## Rat lung proteins 3 hours after oleic acid versus untreated lung (rows 1–217 of 434)

Oleic acid given to rats produces acute lung injury within hours. The injury is driven by endothelial damage, leakage of plasma into the lung and recruitment of neutrophils. This comparison sets whole lung tissue 3 hours after oleic acid against lung taken before treatment.

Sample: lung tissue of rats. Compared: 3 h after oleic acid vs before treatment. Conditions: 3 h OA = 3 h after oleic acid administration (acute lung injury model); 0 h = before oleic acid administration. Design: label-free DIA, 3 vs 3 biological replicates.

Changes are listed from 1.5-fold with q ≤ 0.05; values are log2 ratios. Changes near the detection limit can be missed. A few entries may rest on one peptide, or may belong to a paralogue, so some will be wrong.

Of 9778 proteins compared, 377 were higher and 57 lower in “3 h OA” than in “0 h”.

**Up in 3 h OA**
ENSRNOG00000066431 Ig-like domain-containing protein | +4.4, 3/3 agree, q=0.03
Serpine1 Plasminogen activator inhibitor 1 | +4.3, 3/3 agree, q=0.006
Mt2 Metallothionein-2 | +4.0, 3/3 agree, q=0.03
Calcb Calcitonin gene-related peptide 2 | +3.8, 2/2 agree, q=0.02
Igh-1a Ig gamma-2B chain C region | +3.7, 3/3 agree, q=0.02
ENSRNOG00000064086 Ig-like domain-containing protein | +3.7, 3/3 agree, q=0.05
Defa Neutrophil antibiotic peptide NP-2 | +3.6, 3/3 agree, q=0.006
Apoa2 Apolipoprotein A-II | +3.5, 3/3 agree, q=0.02
Apoa5 Apolipoprotein A-V | +3.5, 3/3 agree, q=0.02
Elane Elastase, neutrophil expressed | +3.4, 3/3 agree, q=0.008
ENSRNOG00000067551 Ig-like domain-containing protein | +3.3, 3/3 agree, q=0.03
Proz Protein Z, vitamin K-dependent plasma glycoprotein | +3.2, 3/3 agree, q=0.006
Mpo Myeloperoxidase | +3.1, 3/3 agree, q=0.006
ENSRNOG00000070415 Ig-like domain-containing protein | +3.1, 2/2 agree, q=0.02
Cxcr2 C-X-C chemokine receptor type 2 | +3.1, 3/3 agree, q=0.01
Spink1l Serine protease inhibitor Kazal-type 1-like | +3.1, 2/2 agree, q=0.02
Slpi-ps1 Antileukoproteinase-like 2 | +3.1, 3/3 agree, q=0.01
ENSRNOG00000063256 Ig-like domain-containing protein | +3.0, 3/3 agree, q=0.05
ENSRNOG00000063707 Ig-like domain-containing protein | +3.0, 3/3 agree, q=0.03
Lcn2 Neutrophil gelatinase-associated lipocalin | +3.0, 3/3 agree, q=0.01
Ctsg Cathepsin G | +3.0, 3/3 agree, q=0.009
Mmp8 Neutrophil collagenase | +2.9, 3/3 agree, q=0.009
ENSRNOG00000066072 Ig-like domain-containing protein | +2.9, 3/3 agree, q=0.01
Defa11 Defensin alpha 11 | +2.9, 3/3 agree, q=0.01
Mmp9 Matrix metalloproteinase-9 | +2.8, 3/3 agree, q=0.01
Vtn Aa1018 | +2.8, 3/3 agree, q=0.007
Nfkbiz NFKB inhibitor zeta | +2.8, 3/3 agree, q=0.009
ENSRNOG00000071026 Ig-like domain-containing protein | +2.8, 3/3 agree, q=0.04
Serpina11 Serpin A11 | +2.8, 3/3 agree, q=0.02
Q62713 Neutrophil antibiotic peptide NP-3A | +2.7, 3/3 agree, q=0.04
ENSRNOG00000066203 Ig-like domain-containing protein | +2.7, 3/3 agree, q=0.008
ENSRNOG00000064589 Ig-like domain-containing protein | +2.7, 3/3 agree, q=0.02
AABR07034730.3 Ig-like domain-containing protein | +2.7, 3/3 agree, q=0.04
Ngp Neutrophilic granule protein | +2.7, 3/3 agree, q=0.008
Chit1 chitinase | +2.7, 3/3 agree, q=0.01
Trem1 Triggering receptor expressed on myeloid cells 1 | +2.7, 3/3 agree, q=0.01
Cd177 CD177 molecule | +2.7, 3/3 agree, q=0.008
ENSRNOG00000067894 Ig-like domain-containing protein | +2.7, 3/3 agree, q=0.04
ENSRNOG00000063659 Ig-like domain-containing protein | +2.7, 3/3 agree, q=0.02
AABR07034730.2 Ig-like domain-containing protein | +2.7, 3/3 agree, q=0.02
Serpina10 Protein Z-dependent protease inhibitor | +2.6, 3/3 agree, q=0.007
Apoa1 Apolipoprotein A-I | +2.6, 3/3 agree, q=0.03
F10 Coagulation factor X | +2.6, 3/3 agree, q=0.006
Camp Cathelicidin antimicrobial peptide | +2.6, 3/3 agree, q=0.008
Stfa2 Stefin A2 | +2.6, 3/3 agree, q=0.008
Fcrl1 Fc receptor-like 1 | +2.6, 3/3 agree, q=0.02
Prtn3 Proteinase 3 | +2.6, 3/3 agree, q=0.05
C4bpa C4b-binding protein alpha chain | +2.6, 3/3 agree, q=0.007
Lrg1 Leucine-rich alpha-2-glycoprotein 1 | +2.6, 3/3 agree, q=0.008
Apon Apolipoprotein N | +2.6, 3/3 agree, q=0.008
Crp C-reactive protein | +2.6, 3/3 agree, q=0.02
Rnase2 Pre-eosinophil-associated ribonuclease-2 | +2.6, 3/3 agree, q=0.01
Cfhr2 Complement factor H-related 2 | +2.6, 3/3 agree, q=0.006
Timp1 Metalloproteinase inhibitor 1 | +2.6, 3/3 agree, q=0.008
S100a9 Protein S100-A9 | +2.6, 3/3 agree, q=0.02
Pla2g1b Phospholipase A2 | +2.6, 2/2 agree, q=0.04
Ceacam4 CEA cell adhesion molecule 4 | +2.5, 3/3 agree, q=0.009
Pglyrp1 Peptidoglycan recognition protein 1 | +2.5, 3/3 agree, q=0.009
Mark1 Serine/threonine-protein kinase MARK1 | +2.5, 2/2 agree, q=0.01
Mgam Maltase-glucoamylase | +2.5, 3/3 agree, q=0.006
AABR07065823.2 Ig-like domain-containing protein | +2.5, 3/3 agree, q=0.04
Fcn2 Ficolin-2 | +2.5, 3/3 agree, q=0.006
ENSRNOG00000070729 Ig-like domain-containing protein | +2.5, 3/3 agree, q=0.03
Apoc4 Apolipoprotein C-IV | +2.5, 3/3 agree, q=0.006
Itih3 Inter-alpha-trypsin inhibitor heavy chain H3 | +2.5, 3/3 agree, q=0.03
Ighm Immunoglobulin heavy constant epsilon | +2.4, 3/3 agree, q=0.02
Mug1 Murinoglobulin-1 | +2.4, 3/3 agree, q=0.03
Apoc2 Apolipoprotein C-II | +2.4, 3/3 agree, q=0.01
Kng1 Kininogen-1 | +2.4, 3/3 agree, q=0.02
ENSRNOG00000069838 Ig-like domain-containing protein | +2.4, 3/3 agree, q=0.03
LOC120095659 Stefin-2-like | +2.4, 3/3 agree, q=0.01
P20762 Ig gamma-2C chain C region | +2.4, 3/3 agree, q=0.008
Apob Apolipoprotein B-100 | +2.4, 3/3 agree, q=0.008
C4b Complement C4B (Chido blood group) | +2.4, 3/3 agree, q=0.02
Klkb1 Plasma kallikrein | +2.4, 3/3 agree, q=0.01
Fetub Fetuin-B | +2.4, 3/3 agree, q=0.01
A1m Alpha-1-macroglobulin | +2.4, 3/3 agree, q=0.02
Fosl2 Fos-related antigen 2 | +2.4, 3/3 agree, q=0.007
AABR07034729.1 Ig-like domain-containing protein | +2.4, 3/3 agree, q=0.03
Trem3 Triggering receptor expressed on myeloid cells 3 | +2.4, 3/3 agree, q=0.02
Gpld1 Phosphatidylinositol-glycan-specific phospholipase D | +2.3, 3/3 agree, q=0.04
ENSRNOG00000062976 Ig-like domain-containing protein | +2.3, 3/3 agree, q=0.04
Vnn3 Vanin 3 | +2.3, 3/3 agree, q=0.03
Itih1 Inter-alpha-trypsin inhibitor heavy chain H1 | +2.3, 3/3 agree, q=0.03
ENSRNOG00000065855 Ig-like domain-containing protein | +2.3, 3/3 agree, q=0.03
Fcgbp Fc gamma binding protein | +2.3, 3/3 agree, q=0.04
Dlk1 Protein delta homolog 1 | +2.3, 2/2 agree, q=0.03
Mug2 Murinoglobulin-2 | +2.3, 3/3 agree, q=0.04
Rup2l2 Uncharacterized LOC103693047 | +2.3, 3/3 agree, q=0.03
Cplane1 Ciliogenesis and planar polarity effector complex subunit 1 | +2.3, 3/3 agree, q=0.04
P20759 Ig gamma-1 chain C region | +2.3, 3/3 agree, q=0.05
Csta3 Similar to stefin A2 | +2.3, 3/3 agree, q=0.02
Itih2 Inter-alpha-trypsin inhibitor heavy chain 2 | +2.3, 3/3 agree, q=0.04
P83121 Urinary protein 3 | +2.3, 3/3 agree, q=0.02
C5 Complement C5 | +2.2, 3/3 agree, q=0.03
Orm1 Alpha-1-acid glycoprotein | +2.2, 3/3 agree, q=0.01
Igfals Insulin-like growth factor-binding protein complex acid labile subunit | +2.2, 3/3 agree, q=0.04
Afm Afamin | +2.2, 3/3 agree, q=0.04
C4bpb C4b-binding protein beta chain | +2.2, 3/3 agree, q=0.007
Chi3l1 Chitinase-3-like protein 1 | +2.2, 3/3 agree, q=0.01
Cpn2 Carboxypeptidase N subunit 2 | +2.2, 3/3 agree, q=0.03
Serpina1 Alpha-1-antiproteinase | +2.2, 3/3 agree, q=0.04
F12 Coagulation factor XII | +2.2, 3/3 agree, q=0.03
Cfi Complement factor I | +2.2, 3/3 agree, q=0.03
Pon1 Serum paraoxonase/arylesterase 1 | +2.2, 3/3 agree, q=0.02
Igfbp3 Insulin-like growth factor-binding protein 3 | +2.2, 3/3 agree, q=0.04
C3 Complement C3 | +2.2, 3/3 agree, q=0.03
Mup4-ps1 Major urinary protein 4, pseudogene 1 | +2.2, 3/3 agree, q=0.03
ZNF418 Zinc finger protein 418 | +2.2, 3/3 agree, q=0.02
Itih4 Inter-alpha-trypsin inhibitor heavy chain 4 | +2.2, 3/3 agree, q=0.03
Hpx Hemopexin | +2.2, 3/3 agree, q=0.03
Lcat Phosphatidylcholine-sterol acyltransferase | +2.1, 3/3 agree, q=0.04
ENSRNOG00000065406 Ig-like domain-containing protein | +2.1, 3/3 agree, q=0.03
Map1 T-kininogen 1 | +2.1, 3/3 agree, q=0.03
Spp2 Secreted phosphoprotein 24 | +2.1, 3/3 agree, q=0.007
Gc Vitamin D-binding protein | +2.1, 3/3 agree, q=0.02
Hrg Histidine-rich glycoprotein | +2.1, 3/3 agree, q=0.02
Azgp1 Zinc-alpha-2-glycoprotein | +2.1, 3/3 agree, q=0.04
Habp2 Factor VII-activating protease | +2.1, 3/3 agree, q=0.04
Alb Albumin | +2.1, 3/3 agree, q=0.03
Np4 Defensin alpha 4 | +2.1, 3/3 agree, q=0.008
Nkg7 Natural killer cell granule protein 7 | +2.1, 3/3 agree, q=0.01
ENSRNOG00000064041 Ig-like domain-containing protein | +2.1, 3/3 agree, q=0.03
ENSRNOG00000066971 Ig-like domain-containing protein | +2.1, 3/3 agree, q=0.03
Plg Plasminogen | +2.1, 3/3 agree, q=0.02
Tf Serotransferrin | +2.1, 3/3 agree, q=0.03
P02761 Major urinary protein | +2.1, 3/3 agree, q=0.04
Apoh Beta-2-glycoprotein 1 | +2.1, 3/3 agree, q=0.04
Mbl1 Mannose-binding protein A | +2.1, 3/3 agree, q=0.01
Ifit1bl Interferon-induced protein with tetratricopeptide repeats 1B-like | +2.1, 3/3 agree, q=0.03
F11 Coagulation factor XI | +2.0, 3/3 agree, q=0.02
Ahsg Alpha-2-HS-glycoprotein | +2.0, 3/3 agree, q=0.04
A1i3 Alpha-1-inhibitor 3 | +2.0, 3/3 agree, q=0.04
Amy1 Alpha-amylase | +2.0, 3/3 agree, q=0.04
Mcemp1 Mast cell-expressed membrane protein 1 | +2.0, 3/3 agree, q=0.01
O55006 Protein RoBo-1 | +2.0, 3/3 agree, q=0.03
Inhca Inhibitor of carbonic anhydrase | +2.0, 3/3 agree, q=0.04
Rbp4 Retinol-binding protein 4 | +2.0, 3/3 agree, q=0.05
Selenop Selenoprotein P | +2.0, 3/3 agree, q=0.03
Apoa4 Apolipoprotein A-IV | +2.0, 3/3 agree, q=0.05
Cfp Complement factor properdin | +2.0, 3/3 agree, q=0.008
ENSRNOG00000067934 Ig-like domain-containing protein | +2.0, 3/3 agree, q=0.03
Padi4 Protein-arginine deiminase type-4 | +2.0, 3/3 agree, q=0.02
Serping1 Plasma protease C1 inhibitor | +2.0, 3/3 agree, q=0.03
Cpb2 Carboxypeptidase B2 | +2.0, 3/3 agree, q=0.007
C1qc Complement C1q subcomponent subunit C | +2.0, 3/3 agree, q=0.02
C8a Complement C8 alpha chain | +2.0, 3/3 agree, q=0.04
Qsox1 Sulfhydryl oxidase 1 | +2.0, 3/3 agree, q=0.009
Cfhr4 Complement factor H-related 4 | +1.9, 3/3 agree, q=0.008
Lilrb3l Leukocyte immunoglobulin-like receptor subfamily B member 3-like | +1.9, 3/3 agree, q=0.009
Plbd1 Phospholipase B-like 1 | +1.9, 3/3 agree, q=0.01
Agt Angiotensinogen | +1.9, 3/3 agree, q=0.04
Cfh Complement factor H | +1.9, 3/3 agree, q=0.03
C6 Complement component C6 | +1.9, 3/3 agree, q=0.04
C8b Complement component C8 beta chain | +1.9, 3/3 agree, q=0.04
Tshr Thyrotropin receptor | +1.9, 3/3 agree, q=0.02
Olfm4 Olfactomedin 4 | +1.9, 3/3 agree, q=0.04
Serpinf2 Serpin family F member 2 | +1.9, 3/3 agree, q=0.03
Hgfac HGF activator | +1.9, 3/3 agree, q=0.03
Tfpi Tissue factor pathway inhibitor | +1.9, 2/2 agree, q=0.02

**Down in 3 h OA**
Ash1l ASH1 like histone lysine methyltransferase | -1.8, 2/2 agree, q=0.05
Lin54 Protein lin-54 homolog | -1.7, 2/2 agree, q=0.02
Myl9 Myosin regulatory light polypeptide 9 | -1.7, 3/3 agree, q=0.02
Anxa5 Annexin A5 | -1.7, 3/3 agree, q=0.02
Tgm2 Protein-glutamine gamma-glutamyltransferase 2 | -1.6, 3/3 agree, q=0.02
Nr1d1 Nuclear receptor subfamily 1 group D member 1 | -1.5, 3/3 agree, q=0.02
Slc16a9 Monocarboxylate transporter 9 | -1.3, 3/3 agree, q=0.008
Enpp6 Glycerophosphocholine cholinephosphodiesterase ENPP6 | -1.3, 3/3 agree, q=0.02
Scand1 SCAN domain-containing protein 1 | -1.2, 3/3 agree, q=0.02
Cbx6 Chromobox 6 | -1.2, 3/3 agree, q=0.01
Rbm33 RNA binding motif protein 33 | -1.2, 3/3 agree, q=0.02
Col4a2 Collagen type IV alpha 2 chain | -1.1, 3/3 agree, q=0.008
Phf10 PHD finger protein 10 | -1.0, 3/3 agree, q=0.02
Parp8 Poly [ADP-ribose] polymerase | -1.0, 3/3 agree, q=0.02
Sftpa1 Pulmonary surfactant-associated protein A | -1.0, 3/3 agree, q=0.04
Nedd9 Neural precursor cell expressed, developmentally down-regulated 9 | -1.0, 3/3 agree, q=0.01
Nfya Nuclear transcription factor Y subunit alpha | -1.0, 3/3 agree, q=0.03
Myl12b Myosin regulatory light chain 12B | -1.0, 3/3 agree, q=0.02
Myh11 Myosin-11 | -1.0, 3/3 agree, q=0.02
Ahsp Alpha hemoglobin stabilizing protein | -1.0, 3/3 agree, q=0.04
Mex3c Mex-3 RNA binding family member C | -0.9, 3/3 agree, q=0.02
Myct1 Myc target 1 | -0.9, 3/3 agree, q=0.03
Tcp11l2 T-complex protein 11-like protein 2 | -0.9, 3/3 agree, q=0.02
Chd5 Chromodomain-helicase-DNA-binding protein 5 | -0.9, 3/3 agree, q=0.02
Nkx2-1 Homeobox protein Nkx-2.1 | -0.9, 3/3 agree, q=0.01
Zfp444 Zinc finger protein 444 | -0.8, 3/3 agree, q=0.03
C19h1orf198 Similar to human chromosome 1 open reading frame 198 | -0.8, 3/3 agree, q=0.007
Sarg Specifically androgen-regulated gene protein | -0.8, 3/3 agree, q=0.03
Ets1 Protein C-ets-1 | -0.8, 3/3 agree, q=0.03
Fus Fus RNA binding protein | -0.8, 3/3 agree, q=0.02
Kiaa1671 RIKEN cDNA 2900026A02 gene | -0.8, 3/3 agree, q=0.05
Tusc3 Tumor suppressor candidate 3 | -0.8, 3/3 agree, q=0.01
Tbx4 T-box transcription factor 4 | -0.8, 3/3 agree, q=0.02
Col5a2 Collagen type V alpha 2 chain | -0.8, 3/3 agree, q=0.02
Snx18 Sorting nexin | -0.8, 3/3 agree, q=0.04
Anxa7 Annexin | -0.8, 3/3 agree, q=0.03
Tbx2 T-box transcription factor 2 | -0.8, 3/3 agree, q=0.02
Myh9 Myosin-9 | -0.7, 3/3 agree, q=0.02
Epsti1 Epithelial-stromal interaction protein 1 | -0.7, 3/3 agree, q=0.05
Cbx3l2 Chromo domain-containing protein | -0.7, 3/3 agree, q=0.03
Myh10 Myosin-10 | -0.7, 3/3 agree, q=0.04
Kif26b Kinesin family member 26B | -0.7, 3/3 agree, q=0.03
Nfatc2ip NFATC2-interacting protein | -0.7, 3/3 agree, q=0.03
Ccnd2 G1/S-specific cyclin-D2 | -0.7, 3/3 agree, q=0.04
Col6a1 Collagen type VI alpha 1 chain | -0.7, 3/3 agree, q=0.04
Tulp3 Tubby-like protein | -0.7, 3/3 agree, q=0.02
Ewsr1 EWS RNA-binding protein 1 | -0.7, 3/3 agree, q=0.02
Hdac7 Histone deacetylase 7 | -0.7, 3/3 agree, q=0.03
Pdcd4 Programmed cell death protein 4 | -0.7, 3/3 agree, q=0.01
Nono Non-POU domain-containing octamer-binding protein | -0.7, 3/3 agree, q=0.01
Ythdf1 YTH domain-containing family protein | -0.7, 3/3 agree, q=0.04
Lsm14b LSM family member 14B | -0.6, 3/3 agree, q=0.04
Shroom4 Shroom family member 4 | -0.6, 3/3 agree, q=0.02
Atf1 Activating transcription factor 1 | -0.6, 3/3 agree, q=0.03
Cbx8 Chromobox 8 | -0.6, 3/3 agree, q=0.02
Nde1 Nuclear distribution protein nudE homolog 1 | -0.6, 3/3 agree, q=0.03
Fam171a1 Family with sequence similarity 171, member A1 | -0.6, 3/3 agree, q=0.02

Most of the higher proteins fall into two groups. One is neutrophil granule content: elastase, myeloperoxidase, cathepsin G, Mmp8, Mmp9, lipocalin-2 and defensins, alongside the neutrophil chemokine receptor Cxcr2. The other is plasma proteins such as apolipoproteins, kininogen, protein Z and immunoglobulin chains, which points to protein-rich edema rather than local synthesis. Plasminogen activator inhibitor 1 and metallothionein-2 are also strongly raised, in keeping with an acute stress and coagulation response.